== Taf11 Transcription initiation factor TFIID subunit 11 in Mus musculus [Q99JX1] ==

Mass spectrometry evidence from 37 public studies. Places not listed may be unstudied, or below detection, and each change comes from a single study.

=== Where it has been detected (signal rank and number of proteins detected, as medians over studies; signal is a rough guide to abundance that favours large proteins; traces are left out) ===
- MIN6 cells — rank 2600 of 8300 (1 study)
- testis — rank 4000 of 9600 (2 studies, 2600 to 5500)
- hepatoma cells — rank 4300 of 8600 (1 study)
- activated CD4+ T cells — rank 3300 of 4800 (1 study)
- mast cells — rank 3900 of 6600 (1 study)
- embryo head — rank 4300 of 7400 (1 study)
- B cells — rank 4300 of 7500 (1 study)
- embryonic fibroblasts — rank 4600 of 7700 (1 study)
- embryonic stem cells — rank 4300 of 6600 (6 studies, 2500 to 5200)
- microglia — rank 4400 of 7000 (1 study)
- T cells — rank 4300 of 6100 (1 study)
- retina — rank 4500 of 6800 (2 studies, 4000 to 5000)
- pluripotent stem cells — rank 4600 of 7000 (1 study)
- CD8+ T cells — rank 4600 of 7100 (3 studies, 4500 to 5500)
- liver — rank 4400 of 6400 (1 study)
- NIH-3T3 cells — rank 4700 of 6800 (1 study)
- Th2 cells — rank 4800 of 7200 (1 study)
- CD4+ T cells — rank 4900 of 7100 (1 study)
- cortical neurons — rank 5500 of 8600 (1 study)
- blood progenitor cells — rank 5400 of 8300 (1 study)
- colon epithelial cells — rank 5400 of 7700 (1 study)

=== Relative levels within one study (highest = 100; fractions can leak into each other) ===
- fractions of neural stem cells: nucleus 100, whole 41, cytosol 33

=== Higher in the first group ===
- Myc knockout vs control — splenic follicular B cells from mice, sorted and activated in culture with anti-IgM and IL-4 for 24 h — 1.6× (n=3)
- activated vs naive — primary B cells from mouse lymph nodes — 1.8× (n=3)
- CRM12 C. rodentium-attached cells (6 dpi) vs uninfected — EpCAM+ colonic epithelial cells sorted from distal colon of C57BL/6 mice — 1.3× (n=3)
- wild-type Citrobacter rodentium infection vs uninfected — intestinal epithelial cells isolated from the colon of mice — 1.4× (n=2)
- low arginine vs normal arginine medium, both with GCN2iB — mouse MBEC4 brain microvascular endothelial cells — 1.7× (n=3)

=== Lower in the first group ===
- CD3/CD28 activation for 48 h vs non-stimulated, empty vector — primary CD4+ T cells from mice transduced with an empty vector — 1.6× (n=4)
- SGC-0946 vs DMSO — mouse CD8 T cells activated and expanded in culture for 8 days — 1.8× (n=4)
- IgE, IL-4 and IL-33 vs untreated — cultured primary mouse mast cells — 1.6× (n=4)
- cold (5 °C) vs thermoneutral (30 °C), 3 weeks — subcutaneous white adipose tissue of male C57BL/6J mice — 1.7× (n=5)

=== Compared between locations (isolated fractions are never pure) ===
- nucleus vs whole cell input — mouse neural stem cells — 2.5× higher (n=4)
- nucleus vs cytosol — mouse neural stem cells — 2.9× higher (n=4)